**2-Methylbutyrylglycine**

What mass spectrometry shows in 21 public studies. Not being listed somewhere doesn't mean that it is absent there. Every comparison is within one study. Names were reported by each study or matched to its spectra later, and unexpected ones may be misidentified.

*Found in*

blood plasma (Homo sapiens); 4 studies
blood serum (Mus musculus); 4 studies
blood plasma (Mus musculus); 3 studies
skeletal muscle (Bos taurus); 2 studies
urine (Homo sapiens); 2 studies
urine (Mus musculus with Clostridium sporogenes); 2 studies
liver (Homo sapiens); 1 study
blood serum (Homo sapiens); 1 study
cecal contents (Mus musculus with Anaerostipes sp.); 1 study
cecal contents (Mus musculus with Citrobacter portucalensis); 1 study
urine (Mus musculus); 1 study
urine (Mus musculus with Bacteroides thetaiotaomicron with Collinsella aerofaciens with Eubacterium rectale with Parabacteroides distasonis with Edwardsiella tarda); 1 study
urine (Mus musculus with Bacteroides thetaiotaomicron with Collinsella aerofaciens with Eubacterium rectale with Parabacteroides distasonis with Edwardsiella tarda with Clostridium sporogenes); 1 study
urine (Mus musculus with Bacteroides thetaiotaomicron); 1 study
blood plasma (Mus musculus with Plasmodium chabaudi); 1 study
gastrocnemius muscle (Mus musculus); 1 study
cerebrospinal fluid (Rattus norvegicus); 1 study
blood plasma (Rattus norvegicus); 1 study

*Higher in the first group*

STZ plus high-fat diet (STAM) vs control at 7 weeks of age, in serum of male C57BL/6 STAM-model mice at 7 weeks of age: 4.4× (n=5)
conventional microbiota vs germ-free, in urine of adult male Swiss Webster mice: 1.7× (n=3)

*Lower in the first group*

saline placebo infusion 71 h vs before infusion, in blood plasma of healthy adults with overweight or obesity: 4.4× (n=10)
low-dose glucagon infusion 71 h vs before infusion, in blood plasma of healthy adults with overweight or obesity: 2.5× (n=11)